Homo sapiens ZMYM2 Zinc finger MYM-type protein 2 (entries 1 to 226 of 452)

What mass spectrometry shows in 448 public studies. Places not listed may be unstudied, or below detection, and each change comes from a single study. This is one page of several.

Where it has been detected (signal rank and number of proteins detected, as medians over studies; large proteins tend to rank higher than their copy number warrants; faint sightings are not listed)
- D283 Med cells; no. 530 of 9600 (1 study)
- embryoid bodies; no. 500 of 7200 (1 study)
- iPSC-derived neural cells; no. 640 of 8300 (1 study)
- NALM-6 cells; no. 800 of 8100 (1 study)
- iPSC-derived neuronal cells; no. 780 of 7600 (1 study)
- iPS cells; no. 550 of 3400 (5 studies, 540 to 2700)
- stem cell-derived cerebral organoids; no. 710 of 5600 (1 study)
- JJN-3 cells; no. 1100 of 8400 (1 study)
- embryonic stem cells; no. 1000 of 7100 (6 studies, 760 to 2300)
- H9 embryonic stem cells; no. 920 of 4600 (1 study)
- RC-K8 cells; no. 1200 of 7800 (1 study)
- MEL202 R625G-DEG cells; no. 1300 of 7900 (1 study)
- induced pluripotent stem cells; no. 1300 of 7200 (19 studies, middle half 1100 to 1500)
- cultured breast cell line; no. 1300 of 6900 (1 study)
- OCI-Ly1 cells; no. 1600 of 7900 (1 study)
- AML cells; no. 1400 of 5700 (3 studies, 760 to 3000)
- BT-20 cells; no. 1700 of 8100 (1 study)
- Flp-In T-REx 293 cells; no. 1700 of 8300 (1 study)
- Merkel cell carcinoma xenograft tumor (Homo sapiens with Mus musculus); no. 2000 of 11000 (1 study)
- iPSC-derived cardiac cells; no. 1600 of 6800 (1 study)
- foreskin fibroblasts; no. 1900 of 9000 (1 study)
- MCF7 and T47D cells; no. 1700 of 7400 (1 study)
- medulloblastoma tumor; no. 1900 of 8300 (1 study)
- MOLT-4 cells; no. 1600 of 5600 (2 studies, 1300 to 1900)
- Mast97 cells; no. 2000 of 8700 (1 study)
- medulloblastoma; no. 1900 of 7700 (2 studies, 1800 to 2000)
- LS180 cells; no. 2300 of 11000 (1 study)
- MAST109 cells; no. 2100 of 8700 (1 study)
- BE(2)-C cells; no. 1900 of 7400 (1 study)
- KBM-7 cells; no. 2000 of 7500 (1 study)
- neural stem cells; no. 2100 of 8400 (2 studies, 1900 to 2300)
- BT-549 cells; no. 2000 of 7200 (2 studies, 1900 to 2000)
- SH-SY5Y cells; no. 2100 of 7500 (12 studies, middle half 1700 to 2700)
- induced neurons; no. 2100 of 7600 (3 studies, 1900 to 2300)
- JeKo-1 cells; no. 1800 of 5500 (1 study)
- neural progenitor cells; no. 2100 of 7300 (3 studies, 890 to 2100)
- MKL-1 cells (Homo sapiens with Merkel cell polyomavirus); no. 1500 of 3900 (1 study)
- lentoid bodies; no. 2300 of 8700 (1 study)
- HL-60 cells; no. 1900 of 5700 (3 studies, 1800 to 2100)
- colorectal cancer organoids; no. 2000 of 6300 (2 studies, 1600 to 2500)
- KCNR cells; no. 2400 of 8700 (1 study)
- NB1 cells; no. 2400 of 8300 (2 studies, 1100 to 3600)
- HEL92.1.7 cells; no. 2000 of 5800 (1 study)
- WaGa cells (Homo sapiens with Merkel cell polyomavirus); no. 1700 of 4200 (1 study)
- SEM cells; no. 2400 of 8100 (1 study)
- LP-1 cells; no. 2400 of 8100 (1 study)
- Ishikawa cells; no. 2200 of 6800 (1 study)
- T-ALL cells; no. 2300 of 7500 (1 study)
- double-positive cells; no. 2000 of 5800 (1 study)
- neurons; no. 2100 of 5800 (1 study)
- urothelial cells (Homo sapiens with BK polyomavirus); no. 2400 of 7500 (1 study)
- urothelial cells; no. 2400 of 7500 (1 study)
- NCI-H929 cells; no. 2500 of 8500 (1 study)
- KYSE-270 cells; no. 2500 of 8300 (1 study)
- LOUCY cells; no. 1700 of 3600 (1 study)
- CD34+ hematopoietic stem/progenitor cells; no. 2400 of 7000 (1 study)
- iPSC-derived cardiomyocyte differentiation culture; no. 1900 of 4400 (1 study)
- Ewing sarcoma xenograft tumors (Homo sapiens with Mus musculus); no. 2200 of 5600 (1 study)
- trophectoderm-like cells; no. 2700 of 8600 (1 study)
- pluripotent stem cell-derived neurons; no. 1900 of 4100 (1 study)
- A673 cells; no. 2300 of 5900 (2 studies, 2000 to 2500)
- SK-N-BE(2) cells (Homo sapiens with Human alphaherpesvirus 3); no. 2200 of 5600 (1 study)
- fibroblasts (Homo sapiens with Human betaherpesvirus 5); no. 2500 of 6900 (1 study)
- NCI-H1568 cells; no. 2500 of 7200 (1 study)
- A2780 cells; no. 2600 of 7300 (3 studies, 2400 to 2800)
- MCF-7 cells; no. 2400 of 6500 (18 studies, middle half 1500 to 3000)
- colon organoids; no. 2200 of 5400 (2 studies, 2200 to 2300)
- iPSC-derived neurons; no. 2500 of 6800 (6 studies, 1100 to 4600)
- melanoma cells; no. 2700 of 7400 (1 study)
- ARPE-19 cells; no. 2800 of 8300 (1 study)
- SU.86.86 cells; no. 2800 of 7900 (1 study)
- SK-N-BE(2) cells; no. 2500 of 6600 (2 studies, 2200 to 2900)
- iPSC-derived midbrain progenitor cells; no. 2600 of 6700 (1 study)
- OPM-2 cells; no. 2800 of 8100 (1 study)
- pluripotent stem cells; no. 2400 of 5600 (1 study)
- TEX cells; no. 2600 of 6800 (1 study)
- NBL-S cells; no. 2000 of 3900 (1 study)
- TT cells; no. 2800 of 8100 (1 study)
- Flp-In 293 cells; no. 2800 of 7700 (1 study)
- cancer cell lines; no. 2700 of 6900 (2 studies, 1200 to 4200)
- ovarian clear cell carcinoma cells; no. 2500 of 6100 (1 study)
- CCRF-CEM cells; no. 2000 of 3600 (1 study)
- 293T cells (Homo sapiens with Severe acute respiratory syndrome coronavirus 2); no. 2800 of 7600 (1 study)
- neural stem cell spheroids; no. 1700 of 2600 (1 study)
- cerebral organoids; no. 2700 of 6800 (5 studies, 1900 to 4100)
- U937 cells; no. 2800 of 7300 (1 study)
- renal proximal tubular epithelial cells (Homo sapiens with BK polyomavirus); no. 2800 of 7500 (1 study)
- ML-2 cells; no. 2500 of 5800 (1 study)
- BT-474 cells; no. 3000 of 8000 (2 studies, 2400 to 3500)
- Mono-Mac-6 cells; no. 2600 of 6000 (1 study)
- fibroblasts (Homo sapiens with human cytomegalovirus); no. 2700 of 6600 (1 study)
- Huh7 cells (Homo sapiens with Severe acute respiratory syndrome coronavirus 2); no. 2900 of 7600 (1 study)
- ALL-SIL cells; no. 1900 of 3300 (1 study)
- 293T cells; no. 2900 of 7600 (1 study)
- NT2-D1 cells; no. 2300 of 4800 (1 study)
- renal proximal tubular epithelial cells; no. 2900 of 7500 (1 study)
- SaOS-2 cells; no. 2500 of 5400 (2 studies, 1500 to 3500)
- Ramos cells; no. 2700 of 6600 (3 studies, 2700 to 4500)
- HaCaT cells (Homo sapiens with Human alphaherpesvirus 1); no. 2600 of 5800 (1 study)
- hESC-derived organoids; no. 2900 of 7200 (1 study)
- PEER cells; no. 2000 of 3400 (1 study)
- RKO cells; no. 2700 of 6100 (2 studies, 2400 to 2900)
- EBC-1 cells; no. 2900 of 7100 (1 study)
- HEK293 Flp-In cells; no. 3200 of 8400 (1 study)
- BeWo b30 cells; no. 2200 of 4000 (1 study)
- LNCaP cells; no. 2800 of 6400 (4 studies, 2200 to 4800)
- MDA-MB-468 cells; no. 3300 of 8800 (2 studies, 3000 to 3600)
- MM.1S cells; no. 2900 of 7000 (3 studies, 2600 to 4700)
- COR-L24 cells; no. 3200 of 8500 (1 study)
- HFFF2 cells (Homo sapiens with Human betaherpesvirus 5); no. 2900 of 6800 (1 study)
- mammary epithelial and breast cancer cell lines; no. 2300 of 4300 (1 study)
- NB4 cells; no. 2700 of 6000 (1 study)
- HEK293 cells; no. 3000 of 7100 (29 studies, middle half 2400 to 3500)
- HAP1 cells; no. 3000 of 7100 (11 studies, middle half 2700 to 3600)
- kidney organoids; no. 2100 of 3500 (1 study)
- prostate tumor orthograft (Homo sapiens with Mus musculus); no. 2000 of 3100 (1 study)
- iPSC-derived podocytes; no. 2100 of 3400 (1 study)
- HT-29 cells; no. 3400 of 9100 (3 studies, 940 to 3700)
- KG-1a cells; no. 2800 of 6000 (1 study)
- TIG-3 cells; no. 2900 of 6700 (1 study)
- MOLM-13 cells; no. 2700 of 5800 (3 studies, 2400 to 3900)
- THP-1 macrophages; no. 3000 of 7100 (1 study)
- HFFF-TERT fibroblasts (Homo sapiens with Human betaherpesvirus 5); no. 3000 of 7000 (2 studies, 2600 to 3400)
- HFFF-TERT fibroblasts; no. 3000 of 6900 (2 studies, 2800 to 3200)
- exocrine pancreas; no. 3000 of 6700 (1 study)
- PL-21 cells; no. 2800 of 5700 (1 study)
- A549-hACE2 cells (Homo sapiens with Severe acute respiratory syndrome coronavirus 2); no. 3000 of 6700 (1 study)
- HEL cells; no. 2700 of 5500 (1 study)
- HFFF-TERT fibroblasts (Homo sapiens with Vaccinia virus); no. 3000 of 6900 (2 studies, 2800 to 3300)
- gastric cancer cell lines; no. 3200 of 7500 (1 study)
- ChiPS4 cells; no. 2300 of 3900 (1 study)
- HPB-ALL cells; no. 2100 of 3200 (1 study)
- naive pluripotent stem cells; no. 2400 of 4300 (1 study)
- HSB-2 cells; no. 2100 of 3300 (1 study)
- SIG-M5 cells; no. 2800 of 5800 (1 study)
- SW480 cells; no. 3200 of 7400 (6 studies, 2500 to 4100)
- midbrain organoids; no. 2900 of 6300 (1 study)
- SCC13 cells; no. 2400 of 4400 (1 study)
- THP-1 macrophages (Homo sapiens with Vaccinia virus); no. 3100 of 7200 (1 study)
- MM6 cells; no. 2900 of 5900 (1 study)
- tumor; no. 2900 of 6200 (1 study)
- prostate cancer organoids; no. 3100 of 7100 (1 study)
- A549-hACE2 cells; no. 3100 of 6700 (1 study)
- QBI-293 cells; no. 3100 of 7000 (1 study)
- differentiated neural progenitor cells; no. 2900 of 5900 (1 study)
- Huh7 cells (Homo sapiens with SARS coronavirus); no. 3100 of 6500 (1 study)
- DU145 cells; no. 3000 of 6200 (2 studies, 3000 to 3100)
- telencephalic organoids; no. 2900 of 5900 (1 study)
- SW1990 cells; no. 3200 of 7000 (1 study)
- kidney tubular epithelial cells; no. 3700 of 9200 (1 study)
- T47D cells; no. 3100 of 6400 (2 studies, 2000 to 4100)
- A549 cells (Homo sapiens with Influenza A virus); no. 3600 of 8800 (2 studies, 2400 to 4900)
- T-REx-293 cells; no. 3300 of 7100 (2 studies, 2200 to 4300)
- SET-2 cells; no. 3000 of 5900 (1 study)
- OCI-AML3 cells; no. 2800 of 5200 (2 studies, 2300 to 3400)
- osteosarcoma cells; no. 3300 of 7100 (1 study)
- KG-1 cells; no. 3100 of 6000 (1 study)
- VCaP cells; no. 3100 of 6300 (2 studies, 2500 to 3700)
- iPSC-derived retinal pigment epithelium; no. 3400 of 7600 (1 study)
- HT-1080 cells; no. 3700 of 8500 (2 studies, 3500 to 3800)
- Jurkat cells; no. 3200 of 6700 (12 studies, middle half 2300 to 3600)
- pancreatic islets; no. 3300 of 6900 (1 study)
- iPSC-derived cardioids; no. 2700 of 4600 (1 study)
- OVCAR-8 cells; no. 3300 of 6600 (1 study)
- HLE-B3 cells; no. 2700 of 4600 (1 study)
- 22Rv1 cells; no. 3300 of 6700 (3 studies, 2900 to 3500)
- SW480 and SW620 cells; no. 2400 of 3700 (1 study)
- HCT116 cells; no. 4000 of 9900 (2 studies, 3000 to 5000)
- THP-1 cells; no. 3100 of 6100 (7 studies, 1700 to 4000)
- ME-1 cells; no. 3100 of 5800 (1 study)
- HEK293T cells; no. 3400 of 7100 (20 studies, middle half 2900 to 4100)
- MCF10A cells; no. 3500 of 7400 (3 studies, 1700 to 4600)
- MIA PaCa-2 cells; no. 3300 of 6500 (4 studies, 2500 to 4000)
- peripheral blood leukocytes; no. 2600 of 4100 (1 study)
- pancreas; no. 3200 of 6300 (2 studies, 2000 to 4500)
- PeTa cells; no. 2500 of 3700 (1 study)
- RCC4 cells; no. 3300 of 6300 (1 study)
- granulosa cells; no. 2800 of 4600 (1 study)
- LS1034 cells; no. 3700 of 7900 (1 study)
- giant cell tumor of bone cells; no. 3500 of 7000 (1 study)
- Caco-2 cells (Homo sapiens with Severe acute respiratory syndrome coronavirus 2); no. 3300 of 6100 (2 studies, 3200 to 3400)
- pancreatic cancer cells; no. 3300 of 6300 (3 studies, 2500 to 4400)
- OVCAR-3 cells; no. 3900 of 8700 (2 studies, 3600 to 4200)
- Caco-2 cells; no. 3500 of 6800 (3 studies, 3100 to 4200)
- MD55A3 cells; no. 3700 of 7700 (1 study)
- cortical organoids; no. 3300 of 6100 (1 study)
- OCI-AML2 cells; no. 3300 of 6100 (1 study)
- bone marrow plasma cells; no. 3200 of 5900 (1 study)
- OV81.2 cells; no. 3600 of 7200 (1 study)
- iPSC-derived cardiomyocytes; no. 3400 of 6400 (4 studies, 1700 to 3800)
- Kasumi-1 cells; no. 2800 of 4200 (3 studies, 2100 to 2900)
- iPSC-derived endothelial cells; no. 3500 of 6700 (1 study)
- Calu-3 cells; no. 3700 of 7400 (2 studies, 3600 to 3800)
- RS4;11 cells; no. 3300 of 5800 (1 study)
- SW620 cells; no. 3700 of 7300 (2 studies, 3400 to 3900)
- PSN1 cells; no. 4000 of 8900 (1 study)
- U2OS cells; no. 3700 of 7600 (7 studies, 2000 to 5800)
- OECM-1 cells; no. 3500 of 6700 (1 study)
- A375 cells; no. 3400 of 6200 (7 studies, 2900 to 4000)
- Hs 578T cells; no. 3200 of 5500 (1 study)
- LNCaP AI cells; no. 3600 of 6700 (1 study)
- Hep3B2.1-7 cells; no. 3500 of 6600 (1 study)
- N/TERT-1 keratinocytes; no. 3600 of 6900 (1 study)
- PLB-985 cells; no. 3400 of 5900 (1 study)
- MEG-01 cells; no. 3700 of 7300 (2 studies, 3200 to 4200)
- HPAC cells; no. 3400 of 6100 (1 study)
- cervical squamous cell carcinoma cells; no. 3500 of 6300 (1 study)
- HaCaT cells; no. 4000 of 8400 (3 studies, 2600 to 4600)
- Huh7 cells; no. 3900 of 7900 (6 studies, 2900 to 5000)
- fibroblasts (Homo sapiens with Murine respirovirus); no. 3800 of 7300 (1 study)
- fibroblasts; no. 3800 of 7300 (3 studies, 3700 to 4200)
- prostate cancer cells; no. 4400 of 9600 (1 study)
- EOL-1 cells; no. 3400 of 5900 (1 study)
- Huh7 cells (Homo sapiens with MERS coronavirus); no. 3700 of 6900 (1 study)
- Ewing sarcoma cells; no. 3800 of 7300 (1 study)
- OCI-AML5 cells; no. 3400 of 5900 (1 study)
- A549-ACE2 cells; no. 3600 of 6300 (1 study)
- tumor pericytes; no. 3400 of 5600 (1 study)
- MV4-11 cells; no. 3800 of 7000 (4 studies, 2400 to 4700)
- K562 cells; no. 3900 of 7500 (10 studies, middle half 2800 to 5000)
- Calu-3 cells (Homo sapiens with Severe acute respiratory syndrome coronavirus 2); no. 4000 of 7400 (3 studies, 3900 to 4900)
- KM12 cells; no. 3800 of 6700 (1 study)
- SW1463 cells; no. 4300 of 8600 (1 study)
- retinal pigment epithelium; no. 3900 of 7100 (1 study)
- HMC3 cells; no. 4100 of 8100 (2 studies, 3800 to 4500)
- SK-N-BE(2)-C cells; no. 3200 of 4700 (1 study)